== Mus musculus Wdr73 (Integrator complex assembly factor WDR73) ==

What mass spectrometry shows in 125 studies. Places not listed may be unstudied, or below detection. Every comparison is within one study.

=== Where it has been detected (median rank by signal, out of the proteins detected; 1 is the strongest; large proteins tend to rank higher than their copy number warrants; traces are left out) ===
- small intestine	#1800 of 6900 (1 study)
- spinal cord macrophages	#2800 of 8400 (1 study)
- B cells	#2500 of 6800 (2 studies, 1800 to 3200)
- blood myeloid cells	#2500 of 6000 (1 study)
- brown adipose tissue	#2800 of 7900 (1 study)
- N9 microglia	#2600 of 6300 (1 study)
- retinal progenitor cells	#2300 of 4700 (1 study)
- morula	#2300 of 4300 (2 studies, 1700 to 2900)
- primary neurons	#3500 of 9200 (1 study)
- blood progenitor cells	#3300 of 8300 (1 study)
- embryonic stem cells	#3000 of 5800 (8 studies, middle half 2900 to 3600)
- granulosa cells	#2200 of 3200 (1 study)
- BV-2 cells	#3300 of 7100 (2 studies, 2700 to 3900)
- marginal zone B cells	#2700 of 4900 (1 study)
- naive CD8+ T cells	#2600 of 4300 (1 study)
- splenic marginal zone B cells	#2800 of 4900 (1 study)
- hematopoietic progenitor cells	#3200 of 6600 (1 study)
- pancreatic epithelial cells	#2900 of 5400 (1 study)
- Hepa 1-6 cells	#3600 of 7800 (1 study)
- spermatogonia	#3500 of 7300 (1 study)
- Ba/F3 cells	#3000 of 5300 (2 studies, 2800 to 3200)
- immortalized bone marrow-derived macrophages	#3000 of 5100 (3 studies, 2100 to 4100)
- microglia	#3700 of 7400 (1 study)
- preCFU-E bone marrow progenitors	#2900 of 4400 (1 study)
- Th17 cells	#3400 of 6000 (1 study)
- B16-F10 cells	#3700 of 7400 (1 study)
- ML-1 cells	#3600 of 7000 (1 study)
- activated B cells	#3800 of 7800 (2 studies, 3700 to 4000)
- round spermatids	#3700 of 7000 (1 study)
- IMG microglial cells	#3900 of 7700 (2 studies, 3600 to 4300)
- NSC-34 cells	#3600 of 6300 (1 study)
- preMegE bone marrow progenitors	#2900 of 4200 (1 study)
- Th2 cells	#3800 of 7200 (2 studies, 3800 to 3900)
- pancreatic cancer organoids	#3300 of 5100 (1 study)
- subcutaneous adipose tissue	#4300 of 8700 (1 study)
- somites	#4000 of 7500 (1 study)
- visceral adipose tissue	#4300 of 8700 (1 study)
- AML cells	#3500 of 5600 (1 study)
- thymus	#3500 of 5800 (2 studies, 2200 to 4900)
- lymph node T cells	#3900 of 7000 (1 study)
- CD4+ T cells	#4000 of 7100 (5 studies, 3400 to 4900)
- activated splenocytes	#3400 of 5000 (1 study)
- immortalized macrophages	#3400 of 4900 (1 study)
- cytotoxic T cells	#4000 of 6800 (3 studies, 3100 to 4200)
- embryonic cerebral cortex	#3800 of 6200 (2 studies, 3300 to 4400)
- LM3 cells	#3700 of 5800 (1 study)
- liver	#4200 of 7100 (12 studies, middle half 3000 to 5000)
- T cells	#4300 of 7400 (1 study)
- small cell lung cancer cells	#3800 of 5700 (1 study)
- CD8+ T cells	#4200 of 6800 (9 studies, middle half 3200 to 4400)
- kidney tubules	#4100 of 6600 (1 study)
- spermatocytes	#4200 of 7000 (1 study)
- AML12 cells	#3800 of 5600 (2 studies, 2500 to 5100)
- lung	#4000 of 6300 (1 study)
- embryo	#3900 of 5700 (1 study)
- neuroblastoma tumor	#4700 of 8200 (2 studies, 3700 to 5700)
- anterior presomitic mesoderm	#4500 of 7500 (1 study)
- testis	#4800 of 8600 (3 studies, 3300 to 5900)
- embryo head	#4500 of 7400 (1 study)
- bone marrow inflammatory monocytes	#4300 of 6700 (1 study)
- posterior presomitic mesoderm	#4500 of 7400 (1 study)
- head	#4000 of 5800 (1 study)
- E0771 cells	#4200 of 6000 (1 study)
- cortical astrocytes	#4300 of 6500 (1 study)
- femur	#4300 of 6200 (1 study)
- spinal cord	#4600 of 6900 (1 study)
- cortex	#4500 of 6700 (1 study)
- hippocampus	#4900 of 7600 (2 studies, 4600 to 5200)
- cerebral cortex	#4700 of 6800 (1 study)
- embryonic fibroblasts	#5600 of 8800 (3 studies, 5400 to 5800)
- spleen	#5600 of 8600 (3 studies, 4000 to 5700)
- hepatoma cells	#5600 of 8600 (1 study)
- brain	#6200 of 10000 (2 studies, 5400 to 7100)
- kidney	#6600 of 11000 (1 study)

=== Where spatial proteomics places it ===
- cytoplasm	liver

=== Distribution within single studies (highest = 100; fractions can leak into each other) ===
- BV-2 cells 100, microglia 30
- fractions of neural stem cells: cytosol 100, whole 47, nucleus 16

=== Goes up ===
- activated vs naive — primary B cells from mouse lymph nodes — 1.9-fold (n=3)
- LPS and IL-4 (24 h) vs naive — CD19+ B cells sorted from lymph nodes of adult C57BL/6 mice — 1.5-fold (n=3)
- Emc3 knockout vs floxed control — brown adipose tissue of mice — 2.9-fold (n=3)
- CD3/CD28 activation for 48 h vs non-stimulated, empty vector — primary CD4+ T cells from mice transduced with an empty vector — 1.6-fold (n=4)
- CD3/CD28 stimulation for 48 h vs not stimulated, Foxk1 knockout — CD8+ T cells from wild-type mice — 2.1-fold (n=4)
- 48 h of epiblast-like cell induction vs untreated — mouse embryonic stem cells (E14TG2a) differentiated towards epiblast-like cells — 2.6-fold (n=4)
- 72 h of epiblast-like cell induction vs untreated — mouse embryonic stem cells (E14TG2a) differentiated towards epiblast-like cells — 2.6-fold (n=4)
- epiblast-like cells (48 h differentiation) vs naive embryonic stem cells, both wild type — epiblast-like cells differentiated for 48 h from mouse J1 embryonic stem cells vs naive mouse J1 embryonic stem cells cultured in 2i/LIF — 4.5-fold (n=3)
- LPS (6 h) vs untreated — immortalized mouse macrophages (wild type) — 1.8-fold (n=3)
- liver-specific Lonp1 knockout vs wild type — liver of mice — 1.9-fold (n=3)
- hepatocyte-specific Atg7 knockout vs control — cytoplasmic fraction of livers from 3-month-old C57BL/6 mice — 2.6-fold
- high-fat diet vs low-fat diet — liver of mice — 1.5-fold (n=5)
- high-fat diet vs normal chow diet — liver of mice — 1.5-fold (n=8)
- siRNA knockdown vs negative control siRNA — cultured NG2-positive pericytes from mouse skin — 1.7-fold (n=3)
- 24 h 2D culture of primary hepatocytes vs whole liver — primary hepatocytes isolated from liver of adult male C57BL/6NTac mice and 2D-cultured vs liver of adult male C57BL/6NTac mice — 2.8-fold (n=8)
- cold (5 °C) vs thermoneutral (30 °C), 3 weeks — subcutaneous white adipose tissue of male C57BL/6J mice — 1.6-fold (n=5)

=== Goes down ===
- Ant2 knockout vs wild type — CD8 T cells from spleen of mice — quantified only in Wild type (n=5)
- CYLD-deficient vs wild-type, day 3 of reprogramming — mouse embryonic fibroblasts and early iPSC colonies during reprogramming with Yamanaka factors — 2.3-fold (n=3)
- CYLD-deficient vs wild-type, day 4 of reprogramming — mouse embryonic fibroblasts and early iPSC colonies during reprogramming with Yamanaka factors — 2.3-fold (n=3)
- GLP-1RA vs vehicle — hypothalamus of male diet-induced obese C57BL/6J mice — 2-fold (n=5)
- 4 weeks vs 1 week of age — kidney of C57BL/6J mice — 1.5-fold (n=10)
- hepatocyte Tsc1 knockout with RagA GTP vs wild type — livers of adult female mice after 24 h fasting — 1.4-fold (n=4)
- p62 T352A knock-in vs p62 wild type, both with hepatocyte Atg7 knockout — cytoplasmic fraction of livers from 3-month-old C57BL/6 mice — 3-fold
- IgE and IL-4 vs untreated — cultured primary mouse mast cells — 2-fold (n=4)
- IgE, IL-4 and IL-33 vs untreated — cultured primary mouse mast cells — 1.5-fold (n=4)

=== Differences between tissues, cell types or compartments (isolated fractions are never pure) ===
- nucleus vs cytosol — mouse neural stem cells — 6.1-fold lower (n=4)
- exosomes vs parental cell lysate — Mus musculus T-cell blasts — 39-fold higher (n=3)
- thymus vs spleen — Mus musculus — 1.6-fold higher (n=3)